## rfc1 Replication factor C subunit 1 in Danio rerio [F1Q5P6]

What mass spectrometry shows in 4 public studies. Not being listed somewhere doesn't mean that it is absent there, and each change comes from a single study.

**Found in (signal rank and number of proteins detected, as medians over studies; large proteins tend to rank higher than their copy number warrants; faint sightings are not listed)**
- embryo	no. 640 of 3800 (1 study)
- sperm	no. 840 of 4700 (1 study)
- PAC2 cells	no. 2900 of 6400 (1 study)
- larval trunk	no. 3100 of 5700 (1 study)

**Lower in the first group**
- zebrafish PAC2 embryonic cell line cultured cells; day 14 (stationary phase) vs day 8 (exponential phase): 1.6-fold (n=4)
- zebrafish PAC2 embryonic cell line cultured cells; day 28 (late stationary phase) vs day 4 (early exponential phase): 2-fold (n=3)
- zebrafish PAC2 embryonic cell line cultured cells; day 18 (early stationary phase) vs day 7 (mid-exponential phase): 1.8-fold (n=3)